Title: OEP6 At3g63160 in Arabidopsis thaliana

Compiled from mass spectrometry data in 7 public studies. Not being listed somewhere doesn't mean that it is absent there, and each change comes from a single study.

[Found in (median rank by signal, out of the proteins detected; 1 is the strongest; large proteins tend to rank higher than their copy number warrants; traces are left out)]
- seed	rank 2000 of 7800 (1 study)

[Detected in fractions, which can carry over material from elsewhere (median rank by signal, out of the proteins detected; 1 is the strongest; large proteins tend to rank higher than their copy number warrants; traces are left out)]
- leaf, plasmodesmata	rank 15 of 150 (1 study)
- leaf, endogenous peptides	rank 29 of 180 (1 study)
- leaf, thylakoid membranes	rank 110 of 1100 (3 studies, 79 to 300)

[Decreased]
- lincomycin vs untreated, in Col-0 — 6-day-old Arabidopsis thaliana Col-0 seedlings — quantified only in Col-0 control (n=3)
- lincomycin vs untreated, in gun1-102 mutant — 6-day-old Arabidopsis thaliana gun1-102 mutant seedlings — quantified only in gun1 control (n=3)